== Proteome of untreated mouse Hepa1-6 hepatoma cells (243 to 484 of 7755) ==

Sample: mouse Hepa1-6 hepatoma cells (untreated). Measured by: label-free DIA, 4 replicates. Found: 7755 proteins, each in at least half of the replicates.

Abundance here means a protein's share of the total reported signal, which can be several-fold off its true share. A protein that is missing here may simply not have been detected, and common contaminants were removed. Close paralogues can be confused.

- Fbxw8	0.066%
- Fkbp4	0.066%
- Gars1	0.065%
- Ywhaq	0.065%
- Psma7	0.065%
- G3bp1	0.065%
- Glrx3	0.064%
- Cndp2	0.064%
- H2az1/H2az2	0.064%
- Arf3	0.064%
- Myl12b	0.063%
- Rpl8	0.063%
- Aldoc	0.063%
- St13	0.062%
- Alyref	0.062%
- Rpl19	0.062%
- Pgrmc1	0.061%
- Hnrnpf	0.061%
- Ddx19a	0.061%
- Akr1a1	0.061%
- Flna	0.061%
- Hnrnpm	0.06%
- Pwp2	0.06%
- Prdx2	0.06%
- Hspa4	0.06%
- Rab7a	0.06%
- Arpc3	0.06%
- Ints3	0.059%
- Mtpn	0.059%
- Rpl32	0.059%
- Ibtk	0.059%
- Cbx3	0.059%
- Glud1	0.059%
- Srsf2	0.059%
- Asl	0.058%
- Lasp1	0.058%
- Rps13	0.058%
- Coa7	0.058%
- Gdi2	0.057%
- Nploc4	0.057%
- Timm13	0.057%
- Rbbp6	0.057%
- Tmx2	0.057%
- Tpp2	0.056%
- Rpl26	0.056%
- Cyb5b	0.056%
- Psma5	0.056%
- Nono	0.055%
- Shmt2	0.055%
- Prdx3	0.055%
- Rpl35	0.055%
- Atic	0.054%
- Ddi2	0.054%
- Psmd7	0.054%
- Bmpr2	0.054%
- Eif2s3x	0.054%
- Rps12	0.053%
- Kpnb1	0.053%
- Akr1b8	0.053%
- Srsf3	0.053%
- Rps21	0.053%
- Psmb4	0.053%
- H1-5	0.053%
- Tmod3	0.053%
- Aco2	0.053%
- Eps15	0.053%
- Rpl9	0.053%
- Vat1	0.052%
- Capza2	0.052%
- Pdcd11	0.052%
- Idh1	0.052%
- Larp1	0.052%
- Rpl34	0.052%
- Banf1	0.052%
- Hnrnpa0	0.052%
- Nup98	0.052%
- Polrmt	0.051%
- Tcp1	0.051%
- Trmt112	0.051%
- Pard3	0.051%
- Rps11	0.051%
- Rps26	0.051%
- Pdia6	0.051%
- Sumo2	0.05%
- Oat	0.05%
- Rps10	0.05%
- Arpc4	0.05%
- Rars1	0.05%
- Mtmr1	0.05%
- Ranbp1	0.05%
- Nap1l4	0.049%
- Lmna	0.049%
- Nars1	0.049%
- Me1	0.049%
- Akr1c13	0.049%
- Fus	0.049%
- Trim14	0.048%
- Hsph1	0.048%
- Ascc3	0.048%
- Gnb1	0.048%
- Chuk	0.048%
- Gnb2	0.048%
- Ddx3x	0.048%
- Msh2	0.048%
- Taldo1	0.048%
- Hnrnpl	0.048%
- Ube2o	0.047%
- Tbl1xr1	0.047%
- Cox4i1	0.047%
- Cct7	0.047%
- Zng1	0.047%
- Sfpq	0.047%
- Fabp5	0.047%
- Mki67	0.046%
- Rab2a	0.046%
- Spr	0.046%
- Ppib	0.046%
- Ephx1	0.046%
- C3	0.046%
- Ptges3	0.046%
- Txndc5	0.045%
- Tubb4b	0.045%
- Cox5a	0.045%
- Rell1	0.045%
- Atp6v1a	0.045%
- Tspan8	0.045%
- Rps5	0.044%
- Stam2	0.044%
- Eif6	0.044%
- Adss2	0.044%
- Tmpo	0.044%
- Nat10	0.044%
- Psmb3	0.044%
- Cd63	0.044%
- Ggps1	0.044%
- Txnl1	0.044%
- Hnrnpd	0.044%
- Actr3	0.044%
- Smc2	0.044%
- Rpl35a	0.043%
- Pfkl	0.043%
- Acly	0.043%
- Ppa1	0.043%
- Tufm	0.043%
- Jak1	0.043%
- Ddx39b	0.043%
- Psmb1	0.043%
- Atp5pd	0.042%
- Hsd17b10	0.042%
- Atp5po	0.042%
- Tars1	0.042%
- Snrpe	0.042%
- Psma4	0.042%
- Ipo7	0.042%
- Elp2	0.042%
- Cyb5a	0.042%
- Ccdc93	0.042%
- Sars1	0.041%
- Iqgap1	0.041%
- Macroh2a1	0.041%
- Picalm	0.041%
- Tpr	0.041%
- Cycs	0.041%
- Ndufa4	0.041%
- Fbl	0.041%
- Flnb	0.041%
- Kyat3	0.041%
- Pgd	0.041%
- Ywhab	0.04%
- Srsf6	0.04%
- Eif4h	0.04%
- Ybx3	0.04%
- Cgn	0.04%
- Cda	0.04%
- Tubb2a	0.04%
- Lap3	0.039%
- Tpm4	0.039%
- Abracl	0.039%
- Atp5f1c	0.039%
- Btf3	0.039%
- Prep	0.038%
- Atp5f1d	0.038%
- Tial1	0.038%
- Mat2a	0.038%
- Serbp1	0.038%
- Sin3a	0.038%
- Ssr4	0.038%
- Nsf	0.038%
- Snrpd3	0.038%
- Atp2a2	0.037%
- Rab11b	0.037%
- Vdac3	0.037%
- Asb6	0.037%
- Dhfr	0.037%
- Psmd3	0.037%
- Ezr	0.037%
- Rac1	0.037%
- Ube2d3	0.037%
- Cops2	0.037%
- Bcap31	0.036%
- Senp3	0.036%
- C1qbp	0.036%
- Uqcrc1	0.036%
- Strap	0.036%
- Sf3b1	0.036%
- Psmb5	0.036%
- Abcc3	0.036%
- Naa15	0.036%
- Sod1	0.036%
- Armc1	0.036%
- Ywhah	0.036%
- Elavl1	0.036%
- Saraf	0.036%
- Tasor	0.035%
- Alad	0.035%
- Psma1	0.035%
- Ube2l3	0.035%
- Rab1a	0.035%
- Psma6	0.035%
- Rbmxl1	0.035%
- Psmd4	0.035%
- Fhod1	0.035%
- Ybx1	0.035%
- Ankfy1	0.035%
- Psat1	0.035%
- Rbbp7	0.034%
- Rpl18a	0.034%
- Bcas3	0.034%
- Nans	0.034%
- Eif2ak2	0.034%
- Adh5	0.034%
- Cacybp	0.034%
- Pepd	0.034%
- Lman2	0.034%
- Ewsr1	0.034%
- Rpn1	0.034%
- Myof	0.034%
- Gmps	0.034%
- Acadl	0.034%
- Rab1b	0.034%
- Rab3gap1	0.034%
- Sqstm1	0.033%